Homo sapiens CDH7 – Cadherin-7

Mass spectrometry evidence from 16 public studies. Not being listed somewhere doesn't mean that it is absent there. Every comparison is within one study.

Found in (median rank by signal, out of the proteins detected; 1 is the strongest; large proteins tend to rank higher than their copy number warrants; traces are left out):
cerebrospinal fluid  no. 680 of 1100 (4 studies, 580 to 730)
COR-L24 cells  no. 3000 of 8500 (1 study)
MEL202 R625G-DEG cells  no. 4400 of 7900 (1 study)
iPSC-derived dopaminergic neurons  no. 4600 of 8800 (1 study)
prefrontal cortex  no. 4800 of 8500 (1 study)
HEK293 cells  no. 5600 of 8100 (1 study)

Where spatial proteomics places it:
plasma membrane  iNeurons

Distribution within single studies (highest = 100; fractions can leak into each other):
COR-L24 cells 100, TT cells 6

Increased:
14 days of differentiation (PBS) vs undifferentiated, in human neural stem cells differentiated in culture for 14 days vs human neural stem cells in culture: 1.7-fold (n=3)
doxycycline-induced AFG3L2 E408Q vs uninduced (DMSO), in human HEK cells with inducible His-tagged AFG3L2: 1.6-fold (n=5)
day 1 vs day 0 of neuronal differentiation, in H9 human embryonic stem cells differentiating into induced neurons by NGN2 induction: 3.6-fold (n=2)
day 2 vs day 0 of neuronal differentiation, in H9 human embryonic stem cells differentiating into induced neurons by NGN2 induction: 2.7-fold (n=2)
day 4 vs day 0 of neuronal differentiation, in H9 human embryonic stem cells differentiating into induced neurons by NGN2 induction: 3.2-fold (n=2)
day 6 vs day 0 of neuronal differentiation, in H9 human embryonic stem cells differentiating into induced neurons by NGN2 induction: 3.8-fold (n=2); this study has 3 more such comparisons
day 21 vs day 15 of differentiation, in human iPSC-derived NGN2-induced glial-free excitatory neurons (igNeurons) differentiated from iPSCs: 2.2-fold (n=3)
day 40 neurons vs undifferentiated iPSCs, in human iPSC-derived NGN2-induced glial-free excitatory neurons (igNeurons) differentiated from iPSCs: quantified only in Day 40 (n=3)

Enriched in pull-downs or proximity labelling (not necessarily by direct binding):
FLAG-SPSB1 pull-down vs empty vector pull-down, in anti-FLAG pull-downs from human 293FT cells: quantified only in SPSB1 bait (n=4)
nanoparticle set B enrichment vs no nanoparticles, in human cerebrospinal fluid peptides in the flow-through of mixed-mode anion exchange glycopeptide enrichment: 3.8-fold (n=2)

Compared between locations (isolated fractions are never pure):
extracellular vesicles vs input CSF, in Homo sapiens cerebrospinal fluid: quantified only in input CSF (n=2, technical repeats)